**ACSS2 – Propionate--CoA ligase in Bos taurus**

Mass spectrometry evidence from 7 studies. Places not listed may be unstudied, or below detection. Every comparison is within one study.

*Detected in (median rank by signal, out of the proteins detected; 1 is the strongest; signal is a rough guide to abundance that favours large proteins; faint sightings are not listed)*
* MDBK cells  no. 960 of 3100 (1 study)
* MDBK cells (Bos taurus with Caprine alphaherpesvirus 1)  no. 1100 of 3100 (1 study)
* corpus luteum  no. 800 of 1700 (1 study)
* granulosa cells  no. 1900 of 4100 (1 study)
* rumen epithelium  no. 1800 of 3000 (1 study)
* submandibular gland  no. 1900 of 3100 (1 study)
* testis  no. 2300 of 4400 (1 study)
* arcuate nucleus  no. 2700 of 4300 (1 study)

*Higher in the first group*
* estrous cycle day 8-12 vs day 5-7 [corpus luteum of German Fleckvieh dairy cows]: 3.3× (n=8)